== RNA-crosslinked proteins captured by XRNAX from wild-type mouse brain (rows 1–335 of 670) ==

Brain homogenates from wild-type C57BL/6N mice were UV-irradiated at 254 nm, which covalently links proteins to RNA at points of direct contact. The crosslinked RNA-protein complexes were collected from the Trizol interphase, treated with DNase, purified on silica and freed of RNA with RNase before digestion. The result is an enrichment for proteins that bind RNA in the tissue, not a measure of total protein abundance.

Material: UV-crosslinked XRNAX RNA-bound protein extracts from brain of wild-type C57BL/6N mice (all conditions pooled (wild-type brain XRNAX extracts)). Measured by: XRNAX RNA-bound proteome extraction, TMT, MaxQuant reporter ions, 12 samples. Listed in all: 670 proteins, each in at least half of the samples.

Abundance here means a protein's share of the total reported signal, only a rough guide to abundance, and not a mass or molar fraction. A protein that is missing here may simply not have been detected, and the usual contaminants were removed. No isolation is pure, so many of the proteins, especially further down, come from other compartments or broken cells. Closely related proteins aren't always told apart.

gene,protein_name,abundance (ppm),seen_in,known_location
Nefm,Neurofilament medium polypeptide,120000,12/12,cytoplasm and cytoskeleton
Map1b,Microtubule-associated protein 1B,42000,12/12,cytoplasm and cytoskeleton
Nefl,Neurofilament light polypeptide,27000,12/12,cell projection and axon
Map1a,Microtubule-associated protein 1A,22000,12/12,cytoplasm and cytoskeleton
Sptbn1,"Spectrin beta chain, non-erythrocytic 1",18000,12/12,cytoplasm and cytoskeleton
Epb41l3,Band 4.1-like protein 3,17000,12/12,cytoplasm and cytoskeleton
Nefh,Neurofilament heavy polypeptide,15000,12/12,cytoplasm and cytoskeleton
Map2,Microtubule-associated protein 2,15000,12/12,cytoplasm and cytoskeleton
Srrm2,Serine/arginine repetitive matrix protein 2,15000,12/12,nucleus
Calr,Calreticulin,13000,12/12,endoplasmic reticulum and cytoplasm
Vim,Vimentin,12000,12/12,cytoplasm and cytoskeleton
Ncam1,Neural cell adhesion molecule 1,12000,12/12,cell membrane
Sptan1,"Spectrin alpha chain, non-erythrocytic 1",9900,12/12,
Akap12,A-kinase anchor protein 12,9200,12/12,cytoplasm and cytoskeleton
Plec,Plectin,9000,12/12,cytoplasm and cytoskeleton
Atp1a3,Sodium/potassium-transporting ATPase subunit alpha-3,9000,12/12,cell membrane
Elavl1,ELAV-like protein 1,7900,12/12,cytoplasm and nucleus
Myh10,Myosin-10,7300,12/12,cell projection and lamellipodium
Tpm1,"Tropomyosin 1, alpha",7200,12/12,
Myef2,Myelin expression factor 2,6800,12/12,nucleus
Ank2,"Ankyrin 2, brain",6500,12/12,
Anp32a,Acidic leucine-rich nuclear phosphoprotein 32 family member A,6400,12/12,nucleus and cytoplasm
Nono,Non-POU domain-containing octamer-binding protein,6200,12/12,nucleus and nucleolus
Stx1b,Syntaxin-1B,6000,12/12,membrane
Nes,Nestin,6000,12/12,
Sfpq,"Splicing factor, proline- and glutamine-rich",5900,12/12,nucleus and cytoplasm
Hnrnpa3,Heterogeneous nuclear ribonucleoprotein A3,5900,12/12,nucleus
Camk2b,Calcium/calmodulin-dependent protein kinase type II subunit beta,5900,12/12,cytoplasm and cytoskeleton
Ncl,Nucleolin,5800,12/12,nucleus and nucleolus
Ptprz1,Receptor-type tyrosine-protein phosphatase zeta,5200,12/12,cell membrane and secreted
Htatsf1,17S U2 SnRNP complex component HTATSF1,5100,12/12,nucleus and chromosome
Bclaf1,Bcl-2-associated transcription factor 1,5000,12/12,cytoplasm and nucleus
Gapdh,Glyceraldehyde-3-phosphate dehydrogenase,4800,12/12,cytoplasm and cytosol
Rps2,Small ribosomal subunit protein uS5,4800,12/12,cytoplasm and nucleus
Hnrnpl,Heterogeneous nuclear ribonucleoprotein L,4700,12/12,nucleus and nucleoplasm
Hnrnpc,Heterogeneous nuclear ribonucleoproteins C1/C2,4500,12/12,nucleus
Rtn1,Reticulon-1,4500,12/12,endoplasmic reticulum and Golgi
Hnrnpa2b1,Heterogeneous nuclear ribonucleoproteins A2/B1,4500,12/12,nucleus and nucleoplasm
Atp1b1,Sodium/potassium-transporting ATPase subunit beta-1,4500,12/12,cell membrane and apical cell membrane
Elavl4,ELAV-like protein 4,4400,12/12,cytoplasm and perikaryon
Calu,Calumenin,4400,12/12,endoplasmic reticulum and Golgi
Hsp90ab1,Heat shock protein HSP 90-beta,4300,12/12,cytoplasm and melanosome
Scarb2,Lysosome membrane protein 2,4200,12/12,lysosome
Tpm3,"Tropomyosin 3, gamma",4100,12/12,
Ina,Alpha-internexin,4000,12/12,
Myh9,Myosin-9,4000,12/12,cytoplasm and cytoskeleton
Rps27a/Ubc/Ubb/…,Ubiquitin-ribosomal protein eS31 fusion protein,4000,12/12,cytoplasm and nucleus
Tcof1,Treacle protein,3900,12/12,nucleus and nucleolus
Srsf1,Serine/arginine-rich splicing factor 1,3900,12/12,cytoplasm and nucleus
Rpl3,Large ribosomal subunit protein uL3,3800,12/12,nucleus and nucleolus
Hnrnpm,Heterogeneous nuclear ribonucleoprotein M,3800,12/12,nucleus
Rrbp1,Ribosome-binding protein 1,3700,12/12,endoplasmic reticulum
Khsrp,Far upstream element-binding protein 2,3700,12/12,nucleus and cytoplasm
Syt1,Synaptotagmin-1,3600,12/12,cytoplasmic vesicle and secretory vesicle membrane
Csde1,Cold shock domain-containing protein E1,3600,12/12,cytoplasm and stress granule
Rpl6,Large ribosomal subunit protein eL6,3600,12/12,cytoplasm and cytosol
Fubp3,Far upstream element (FUSE) binding protein 3,3600,12/12,
Atp1a2,Sodium/potassium-transporting ATPase subunit alpha-2,3600,12/12,membrane and cell membrane
Slc25a4,ADP/ATP translocase 1,3600,12/12,mitochondrion and membrane
Elavl3,ELAV-like protein 3,3500,12/12,
Epb41l1,Erythrocyte membrane protein band 4.1 like 1,3500,12/12,
Rpl5,Large ribosomal subunit protein uL18,3400,12/12,cytoplasm and nucleus
Hdgf,Hepatoma-derived growth factor,3400,12/12,nucleus and cytoplasm
Srsf6,Serine/arginine-rich splicing factor 6,3300,12/12,nucleus
Hspa4,Heat shock 70 kDa protein 4,3200,12/12,cytoplasm
Tra2b,Transformer-2 protein homolog beta,3200,12/12,nucleus
Hnrnpr,Heterogeneous nuclear ribonucleoprotein Q,3200,12/12,
Tuba1a/Tuba1c/Tuba3a,Tubulin alpha-1A chain,3200,12/12,cytoplasm and cytoskeleton
Add2,Beta-adducin,3200,12/12,cytoplasm and cytoskeleton
Hmgn5,High mobility group nucleosome-binding domain-containing protein 5,3200,12/12,nucleus
Pclo,Protein piccolo,3200,12/12,presynaptic active zone
Hspa5,Endoplasmic reticulum chaperone BiP,3200,12/12,endoplasmic reticulum and melanosome
Pnn,Pinin,3100,12/12,nucleus and cell junction
Rpl7,Large ribosomal subunit protein uL30,3000,12/12,cytoplasm
Gfap,Glial fibrillary acidic protein,2900,12/12,cytoplasm
Tubb4b,Tubulin beta-4B chain,2900,12/12,cytoplasm and cytoskeleton
Srsf4,Serine/arginine-rich splicing factor 4,2900,12/12,nucleus
Celf2,"CUGBP, Elav-like family member 2",2900,12/12,
Actb,"Actin, cytoplasmic 1",2900,12/12,cytoplasm and cytoskeleton
Zc3h18,Zinc finger CCCH domain-containing protein 18,2800,12/12,nucleus
Gyg1,Glycogenin-1,2800,12/12,cytoplasm and nucleus
Hmgb1,High mobility group protein B1,2800,12/12,nucleus and cytoplasm
Cttnbp2,Cortactin-binding protein 2,2700,12/12,cytoplasm and cell cortex
Cisd1,CDGSH iron-sulfur domain-containing protein 1,2700,12/12,mitochondrion
Srsf2,Serine/arginine-rich splicing factor 2,2700,12/12,nucleus and nucleoplasm
Slc4a4,Anion exchange protein,2700,12/12,
Rtn4,Reticulon-4,2700,12/12,endoplasmic reticulum and cell membrane
Ahcyl1,S-adenosylhomocysteine hydrolase-like protein 1,2700,12/12,endoplasmic reticulum and cytoplasm
Hnrnpab,Heterogeneous nuclear ribonucleoprotein A/B,2600,12/12,nucleus and cytoplasm
Dap,Death-associated protein 1,2600,12/12,
Ssrp1,FACT complex subunit SSRP1,2600,12/12,nucleus and chromosome
Acin1,Apoptotic chromatin condensation inducer in the nucleus,2600,12/12,nucleus and nucleoplasm
Itgb1,Integrin beta-1,2500,12/12,cell membrane and cell projection
Smap,Small acidic protein,2500,12/12,
Syt2,Synaptotagmin-2,2500,12/12,cytoplasmic vesicle and secretory vesicle
Elavl2,ELAV-like protein 2,2500,12/12,
Raly,RNA-binding protein Raly,2500,12/12,nucleus
Lmnb1,Lamin-B1,2500,12/12,nucleus
Cdh2,Cadherin-2,2500,12/12,cell membrane and sarcolemma
Map4,Microtubule-associated protein 4,2500,12/12,cytoplasm and cytoskeleton
Oxr1,Oxidation resistance protein 1,2400,12/12,mitochondrion and nucleus
Eef1a1,Elongation factor 1-alpha 1,2400,12/12,cytoplasm and nucleus
Cltc,Clathrin heavy chain 1,2400,12/12,cytoplasmic vesicle membrane and membrane
Dpysl2,Dihydropyrimidinase-related protein 2,2400,12/12,cytoplasm and cytosol
Rps11,Small ribosomal subunit protein uS17,2300,12/12,cytoplasm and nucleus
Hsp90aa1,Heat shock protein HSP 90-alpha,2300,12/12,nucleus and cytoplasm
Nolc1,Nucleolar and coiled-body phosphoprotein 1,2300,12/12,nucleus and nucleolus
Hdgfl3,Hepatoma-derived growth factor-related protein 3,2300,12/12,nucleus
Serbp1,SERPINE1 mRNA-binding protein 1,2200,12/12,cytoplasm and nucleus
Rpl7a,Large ribosomal subunit protein eL8,2200,12/12,cytoplasm
Matr3,Matrin-3,2200,12/12,nucleus
Nptn,Neuroplastin,2200,12/12,cell membrane and postsynaptic density
Eno1,Alpha-enolase,2200,12/12,cytoplasm and cell membrane
Slc12a5,Solute carrier family 12 member 5,2200,12/12,cell membrane and cell projection
Ptbp1,Polypyrimidine tract-binding protein 1,2100,12/12,nucleus
Rps24,Small ribosomal subunit protein eS24,2100,12/12,cytoplasm and nucleus
Ddx46,Probable ATP-dependent RNA helicase DDX46,2100,12/12,nucleus and cajal body
H3c2,Histone H3.2,2100,12/12,nucleus and chromosome
Atp1b2,Sodium/potassium-transporting ATPase subunit beta-2,2100,12/12,cell membrane
Anp32b,Acidic leucine-rich nuclear phosphoprotein 32 family member B,2100,12/12,nucleus
Tpm4,Tropomyosin alpha-4 chain,2000,12/12,cytoplasm and cytoskeleton
Smg1,Serine/threonine-protein kinase SMG1,2000,12/12,nucleus and cytoplasm
Manf,Mesencephalic astrocyte-derived neurotrophic factor,2000,12/12,secreted and endoplasmic reticulum
Rbm25,RNA-binding protein 25,2000,12/12,nucleus and cytoplasm
Ilf3,Interleukin enhancer-binding factor 3,1900,12/12,nucleus and nucleolus
Hnrnpk,Heterogeneous nuclear ribonucleoprotein K,1900,12/12,cytoplasm and nucleus
Mbp,Myelin basic protein,1900,12/12,myelin membrane and cytoplasm
Rpl4,Large ribosomal subunit protein uL4,1800,12/12,cytoplasm
Ap3b2,AP-3 complex subunit beta-2,1800,12/12,cytoplasmic vesicle and clathrin-coated vesicle membrane
Cd47,Leukocyte surface antigen CD47,1800,12/12,cell membrane
Tnr,Tenascin-R,1800,12/12,secreted and extracellular space
Rab6a,Ras-related protein Rab-6A,1800,12/12,Golgi and cytoplasmic vesicle
Pura,Transcriptional activator protein Pur-alpha,1800,12/12,nucleus
Wasl,Actin nucleation-promoting factor WASL,1800,12/12,cytoplasm and cytoskeleton
Pnma8b,PNMA family member 8B,1700,12/12,
Hspa8,Heat shock cognate 71 kDa protein,1700,12/12,cytoplasm and melanosome
Actc1/Acta1,"Actin, alpha cardiac muscle 1",1700,12/12,cytoplasm and cytoskeleton
Lamc1,Laminin subunit gamma-1,1700,12/12,secreted and extracellular space
Prkcsh,Glucosidase 2 subunit beta,1700,12/12,endoplasmic reticulum
Ckb,Creatine kinase B-type,1700,12/12,cytoplasm and cytosol
Syncrip,Heterogeneous nuclear ribonucleoprotein Q,1600,12/12,nucleus and nucleoplasm
Set,Protein SET,1600,12/12,cytoplasm and cytosol
Rnps1,RNA-binding protein with serine-rich domain 1,1600,12/12,nucleus and cytoplasm
Sdc4,Syndecan-4,1600,12/12,membrane and secreted
Rpl22,Large ribosomal subunit protein eL22,1600,12/12,cytoplasm
Snrnp70,U1 small nuclear ribonucleoprotein 70 kDa,1600,12/12,nucleus and nucleoplasm
Syp,Synaptophysin,1600,12/12,cytoplasmic vesicle and secretory vesicle
Msn,Moesin,1600,12/12,cell membrane and cytoplasm
Ap3b1,AP-3 complex subunit beta-1,1600,12/12,cytoplasmic vesicle and clathrin-coated vesicle membrane
Atp5f1a,"ATP synthase F(1) complex subunit alpha, mitochondrial",1600,12/12,mitochondrion and cell membrane
Rps15,Small ribosomal subunit protein uS19,1600,12/12,cytoplasm
Ywhae,14-3-3 protein epsilon,1600,12/12,nucleus and cytoplasm
Atp1a1,Sodium/potassium-transporting ATPase subunit alpha-1,1500,12/12,cell membrane and basolateral cell membrane
Zranb2,Zinc finger Ran-binding domain-containing protein 2,1500,12/12,nucleus
Tpm3-rs7,"Tropomyosin 3, related sequence 7",1500,12/12,
Rps3,Small ribosomal subunit protein uS3,1500,12/12,cytoplasm and nucleus
Tpm2,Tropomyosin beta chain,1400,12/12,cytoplasm and cytoskeleton
Ssb,Lupus La protein homolog,1400,12/12,nucleus
Hnrnpf,Heterogeneous nuclear ribonucleoprotein F,1400,12/12,nucleus and nucleoplasm
Bcan,Brevican core protein,1400,12/12,secreted and extracellular space
Cherp,Calcium homeostasis endoplasmic reticulum protein,1400,12/12,cytoplasm and perinuclear region
Hnrnph1,Heterogeneous nuclear ribonucleoprotein H,1400,12/12,nucleus and nucleoplasm
Rdx,Radixin,1400,12/12,cell membrane and cytoplasm
Gpm6a,Neuronal membrane glycoprotein M6-a,1400,12/12,cell membrane and cell projection
U2af2,Splicing factor U2AF 65 kDa subunit,1400,12/12,nucleus
Rps10,Small ribosomal subunit protein eS10,1400,12/12,cytoplasm and nucleus
Hspa9,"Stress-70 protein, mitochondrial",1300,12/12,mitochondrion and nucleus
Dek,Protein DEK,1300,12/12,nucleus
Srsf5,Serine/arginine-rich splicing factor 5,1300,12/12,nucleus
Gap43,Neuromodulin,1300,12/12,cell membrane and cell projection
Ptges3,Prostaglandin E synthase 3,1300,12/12,cytoplasm
Rbmx,"RNA-binding motif protein, X chromosome",1300,12/12,nucleus
Rpl29,Large ribosomal subunit protein eL29,1300,12/12,cytoplasm
Rpl22l1,Ribosomal protein eL22-like 1,1300,12/12,
Kiaa0513,Uncharacterized protein KIAA0513,1300,12/12,
Tjp1,Tight junction protein 1,1300,12/12,cell membrane and cell junction
Cd9,CD9 antigen,1300,12/12,cell membrane and membrane
Pnisr,Arginine/serine-rich protein PNISR,1200,12/12,nucleus
FAM120A,Constitutive coactivator of PPAR-gamma-like protein 1,1200,12/12,cytoplasm and cell membrane
Ap2b1,AP-2 complex subunit beta,1200,12/12,cell membrane and membrane
Epb41l2,Band 4.1-like protein 2,1200,12/12,cytoplasm and cytoskeleton
Eif3c,Eukaryotic translation initiation factor 3 subunit C,1200,12/12,cytoplasm
Gpc4,Glypican-4,1200,12/12,cell membrane and secreted
Rpl13a,Large ribosomal subunit protein uL13,1200,12/12,cytoplasm
Ube2o,(E3-independent) E2 ubiquitin-conjugating enzyme UBE2O,1200,11/12,cytoplasm and nucleus
Hnrnpa1,Heterogeneous nuclear ribonucleoprotein A1,1200,12/12,nucleus and cytoplasm
Hnrnpa0,Heterogeneous nuclear ribonucleoprotein A0,1100,12/12,nucleus
Ckap4,Cytoskeleton-associated protein 4,1100,12/12,endoplasmic reticulum and cell membrane
Ybx1,Y-box-binding protein 1,1100,12/12,cytoplasm and nucleus
Lrrc7,Leucine-rich repeat-containing protein 7,1100,12/12,cytoplasm and postsynaptic density
Rps7,Small ribosomal subunit protein eS7,1100,12/12,cytoplasm and cytoskeleton
Plp1,Myelin proteolipid protein,1100,11/12,cell membrane and myelin membrane
H2bc4/H2bc9/H2bc7/…,Histone H2B type 1-C/E/G,1100,12/12,nucleus and chromosome
Myo1c,Unconventional myosin-Ic,1100,12/12,cytoplasm and nucleus
Macf1,"Microtubule-actin cross-linking factor 1, isoforms 1/2/3/4",1100,12/12,cytoplasm and cytoskeleton
Lamp1,Lysosome-associated membrane glycoprotein 1,1000,12/12,lysosome and endosome membrane
Atp5f1b,"ATP synthase F(1) complex catalytic subunit beta, mitochondrial",1000,12/12,mitochondrion
Slc6a11,Sodium- and chloride-dependent GABA transporter 3,1000,12/12,cell membrane
Rps18,Small ribosomal subunit protein uS13,1000,12/12,cytoplasm
Hnrnpll,Heterogeneous nuclear ribonucleoprotein L-like,1000,12/12,
Fkbp1a,Peptidyl-prolyl cis-trans isomerase FKBP1A,1000,12/12,cytoplasm and cytosol
Cyct,"Cytochrome c, testis-specific",1000,12/12,mitochondrion
Rpl26,Large ribosomal subunit protein uL24,1000,12/12,cytoplasm
Sv2c,Synaptic vesicle glycoprotein 2C,1000,12/12,cytoplasmic vesicle and secretory vesicle
Lrpprc,"Leucine-rich PPR motif-containing protein, mitochondrial",1000,12/12,mitochondrion and nucleus
Clpb,Mitochondrial disaggregase,1000,12/12,mitochondrion
Ahnak,AHNAK nucleoprotein,1000,12/12,
Ezr,Ezrin,1000,12/12,apical cell membrane and cell projection
Eef2,Elongation factor 2,1000,12/12,cytoplasm and nucleus
Tp53bp1,TP53-binding protein 1,1000,12/12,nucleus and chromosome
Cnp,"2',3'-cyclic-nucleotide 3'-phosphodiesterase",1000,12/12,membrane and melanosome
Atrx,Transcriptional regulator ATRX,1000,12/12,nucleus and chromosome
Aldoa,Fructose-bisphosphate aldolase A,980,12/12,cytoplasm and myofibril
H1-0,Histone H1.0,980,12/12,nucleus and chromosome
Srsf3,Serine/arginine-rich splicing factor 3,970,12/12,nucleus and cytoplasm
Pcbp1,Poly(rC)-binding protein 1,960,12/12,nucleus and cytoplasm
Hnrnph2,Heterogeneous nuclear ribonucleoprotein H2,950,12/12,nucleus and nucleoplasm
Scn2b,Sodium channel regulatory subunit beta-2,950,12/12,cell membrane and cell projection
Tma7,Translation machinery-associated protein 7,950,12/12,
Celf1,CUGBP Elav-like family member 1,940,12/12,nucleus and cytoplasm
Rpl36a,Large ribosomal subunit protein eL42,940,12/12,cytoplasm
Dctn1,Dynactin subunit 1,940,12/12,cytoplasm and cytoskeleton
P4hb,Protein disulfide-isomerase,940,12/12,endoplasmic reticulum and melanosome
Tnpo1,Transportin-1,920,12/12,cytoplasm and nucleus
Rpl8,Large ribosomal subunit protein uL2,920,12/12,cytoplasm
Bsg,Basigin,920,12/12,cell membrane and photoreceptor inner segment
Xrn2,5'-3' exoribonuclease 2,910,12/12,nucleus and nucleolus
Sec62,Translocation protein SEC62,910,12/12,endoplasmic reticulum
Pabpc1,Polyadenylate-binding protein 1,910,12/12,cytoplasm and stress granule
Rbm14,RNA-binding protein 14,900,12/12,nucleus and nucleolus
Nucks1,Nuclear ubiquitous casein and cyclin-dependent kinase substrate 1,890,12/12,nucleus and chromosome
Ppm1g,Protein phosphatase 1G,890,12/12,nucleus and membrane
Npm1,Nucleophosmin,890,12/12,nucleus and nucleolus
Hnrnpd,Heterogeneous nuclear ribonucleoprotein D0,860,12/12,nucleus and cytoplasm
Alyref/Alyref2,THO complex subunit 4,850,12/12,nucleus and cytoplasm
Gns,N-acetylglucosamine-6-sulfatase,850,12/12,lysosome
Snap25,Synaptosomal-associated protein 25,850,12/12,cytoplasm and perinuclear region
Camkv,CaM kinase-like vesicle-associated protein,850,12/12,cell membrane and cytoplasmic vesicle membrane
Hdlbp,Vigilin,840,12/12,cytoplasm and nucleus
Pacs1,Phosphofurin acidic cluster sorting protein 1,840,12/12,Golgi
Top3b,DNA topoisomerase 3-beta-1,840,12/12,
Hepacam,Hepatic and glial cell adhesion molecule,820,12/12,cytoplasm and cell membrane
Slc25a5,ADP/ATP translocase 2,810,12/12,mitochondrion and membrane
Crmp1,Dihydropyrimidinase-related protein 1,810,12/12,
Htt,Huntingtin,800,12/12,cytoplasm and nucleus
Hspd1,"60 kDa heat shock protein, mitochondrial",800,12/12,mitochondrion
Tnik,Traf2 and NCK-interacting protein kinase,800,12/12,nucleus and cytoplasm
Rpsa,Small ribosomal subunit protein uS2,790,12/12,cell membrane and cytoplasm
Stxbp1,Syntaxin-binding protein 1,790,12/12,cytoplasm and cytosol
Slc6a1,Sodium- and chloride-dependent GABA transporter 1,780,12/12,cell membrane and presynapse
Hnrnpu,Heterogeneous nuclear ribonucleoprotein U,780,12/12,nucleus and chromosome
Cacnb1,Voltage-dependent L-type calcium channel subunit beta-1,760,12/12,cell membrane and sarcolemma
Tubb2a,Tubulin beta-2A chain,760,12/12,cytoplasm and cytoskeleton
H1-4,Histone H1.4,760,12/12,nucleus and chromosome
Rps3a,Small ribosomal subunit protein eS1,750,12/12,cytoplasm and nucleus
Adnp,Activity-dependent neuroprotector homeobox protein,750,12/12,nucleus and chromosome
F3,Tissue factor,750,12/12,membrane
Hspg2,Basement membrane-specific heparan sulfate proteoglycan core protein,750,12/12,secreted and extracellular space
Tardbp,TAR DNA-binding protein 43,740,12/12,nucleus and cytoplasm
Cald1,Caldesmon 1,730,12/12,
Cyb5r3,NADH-cytochrome b5 reductase 3,730,12/12,endoplasmic reticulum and mitochondrion
Clip1,CAP-Gly domain-containing linker protein 1,730,12/12,cytoplasm and cytoskeleton
Ptbp2,Polypyrimidine tract-binding protein 2,720,12/12,nucleus
Bst2,Bone marrow stromal antigen 2,710,12/12,Golgi and cell membrane
Cd82,CD82 antigen,700,12/12,cell membrane and cytoplasmic vesicle
Sltm,SAFB-like transcription modulator,690,12/12,nucleus
Hnrnpul2,Heterogeneous nuclear ribonucleoprotein U-like protein 2,690,12/12,nucleus
Mag,Myelin-associated glycoprotein,680,12/12,cell membrane and membrane raft
Palm,Paralemmin-1,670,12/12,cell membrane and cell projection
Tra2a,Transformer-2 protein homolog alpha,670,12/12,nucleus
Fus,RNA-binding protein FUS,670,12/12,nucleus
Myo18a,Unconventional myosin-XVIIIa,670,12/12,Golgi and cytoplasm
Eif3a,Eukaryotic translation initiation factor 3 subunit A,660,12/12,cytoplasm and cytoskeleton
Rbm15,RNA-binding protein 15,660,12/12,nucleus and nucleoplasm
Sparcl1,SPARC-like protein 1,660,11/12,secreted and extracellular space
Cldn11,Claudin-11,650,12/12,cell junction and tight junction
Rpl14,Large ribosomal subunit protein eL14,650,12/12,cytoplasm
Thy1,Thy-1 membrane glycoprotein,650,12/12,cell membrane
Slc25a3,Solute carrier family 25 member 3,620,12/12,mitochondrion
Unc13a,Protein unc-13 homolog A,610,12/12,cytoplasm and cell membrane
Ywhaz,14-3-3 protein zeta/delta,610,12/12,cytoplasm and melanosome
Utrn,Utrophin,610,12/12,
Cadm1,Cell adhesion molecule 1,610,12/12,cell membrane and synaptic cell membrane
Rac1,Ras-related C3 botulinum toxin substrate 1,600,12/12,cell membrane and melanosome
Rpl17,Large ribosomal subunit protein uL22,600,12/12,cytoplasm
Cd200,OX-2 membrane glycoprotein,590,12/12,cell membrane
Spr,Sepiapterin reductase,590,12/12,cytoplasm
Gphn,Gephyrin,590,12/12,postsynaptic cell membrane and cell membrane
Celf4/Celf6,CUGBP Elav-like family member 4,590,12/12,nucleus and cytoplasm
Hsp90b1,Endoplasmin,580,12/12,endoplasmic reticulum and sarcoplasmic reticulum lumen
Larp7,La-related protein 7,580,12/12,nucleus and nucleoplasm
Rps25,Small ribosomal subunit protein eS25,580,12/12,cytoplasm
Thrap3,Thyroid hormone receptor-associated protein 3,570,12/12,nucleus and nucleoplasm
Srsf7,Serine/arginine-rich splicing factor 7,560,12/12,nucleus and cytoplasm
Slc1a3,Excitatory amino acid transporter 1,560,12/12,cell membrane
Ppp1r9b,Neurabin-2,560,12/12,cytoplasm and cytoskeleton
Stx1a,Syntaxin-1A,560,12/12,cytoplasmic vesicle and secretory vesicle
Kif21a,Kinesin-like protein KIF21A,560,11/12,cytoplasm and cytoskeleton
Rps9,Small ribosomal subunit protein uS4,550,12/12,cytoplasm and nucleus
Eef1a2,Elongation factor 1-alpha 2,540,12/12,endoplasmic reticulum
Picalm,Phosphatidylinositol-binding clathrin assembly protein,530,12/12,cell membrane and membrane
Anp32e,Acidic leucine-rich nuclear phosphoprotein 32 family member E,530,12/12,cytoplasm and nucleus
Pacsin1,Protein kinase C and casein kinase substrate in neurons protein 1,530,12/12,cytoplasm and cell projection
Hmgb2,High mobility group protein B2,530,12/12,nucleus and chromosome
Tceal5,Transcription elongation factor A protein-like 5,520,12/12,nucleus
Myh11,Myosin-11,520,12/12,melanosome and cytoplasm
Gspt1,Eukaryotic peptide chain release factor GTP-binding subunit ERF3A,520,12/12,
Rpl35,Large ribosomal subunit protein uL29,510,12/12,cytoplasm
Hnrnph3,Heterogeneous nuclear ribonucleoprotein H3,510,12/12,
Eif3b,Eukaryotic translation initiation factor 3 subunit B,510,12/12,cytoplasm and stress granule
Lamp2,Lysosome-associated membrane glycoprotein 2,500,12/12,lysosome and endosome membrane
Dhrs1,Dehydrogenase/reductase SDR family member 1,500,12/12,endoplasmic reticulum
Rpl23,Large ribosomal subunit protein uL14,500,12/12,cytoplasm
Srprb,Signal recognition particle receptor subunit beta,500,12/12,endoplasmic reticulum
Vdac3,Non-selective voltage-gated ion channel VDAC3,500,12/12,mitochondrion and membrane
Dlgap4,Disks large-associated protein 4,490,12/12,membrane
Puf60,Poly(U)-binding-splicing factor PUF60,490,12/12,nucleus
Cd68,Macrosialin,490,12/12,endosome membrane and lysosome
Rps20,Small ribosomal subunit protein uS10,480,12/12,cytoplasm
Rps13,Small ribosomal subunit protein uS15,480,12/12,cytoplasm and nucleus
Rwdd1,RWD domain-containing protein 1,480,12/12,
Gnao1,Guanine nucleotide-binding protein G(o) subunit alpha,480,12/12,cell membrane and membrane
Paf1,RNA polymerase II-associated factor 1 homolog,480,12/12,nucleus
Fabp7,"Fatty acid-binding protein, brain",470,12/12,cytoplasm
Ark2n,Protein ARK2N,470,12/12,nucleus
Scn2a/Scn3a,Sodium channel protein type 2 subunit alpha,470,12/12,cell membrane
Cmpk2,"UMP-CMP kinase 2, mitochondrial",470,11/12,mitochondrion
Cadm4,Cell adhesion molecule 4,460,12/12,membrane
Atp6v0a1,V-type proton ATPase 116 kDa subunit a 1,460,12/12,cytoplasmic vesicle and clathrin-coated vesicle membrane
Chd2,Chromodomain-helicase-DNA-binding protein 2,460,12/12,nucleus
Rpl19,Large ribosomal subunit protein eL19,460,12/12,cytoplasm
Rps14,Small ribosomal subunit protein uS11,450,12/12,cytoplasm and nucleus
Ddx20,Probable ATP-dependent RNA helicase DDX20,450,12/12,cytoplasm and nucleus
Gpc6,Glypican-6,440,12/12,cell membrane and secreted
Got2,"Aspartate aminotransferase, mitochondrial",440,12/12,mitochondrion and cell membrane

Many well-known RNA-binding proteins are recovered, including SRRM2, ELAVL1 and ELAVL4, NONO and SFPQ, several hnRNPs, nucleolin and SR splicing factors, along with ribosomal proteins. Neurofilament subunits, MAP1A, MAP1B and spectrins rank very high. Large cytoskeletal proteins can be carried into the interphase by crosslinking or co-purification, so a high rank here does not by itself show direct RNA binding.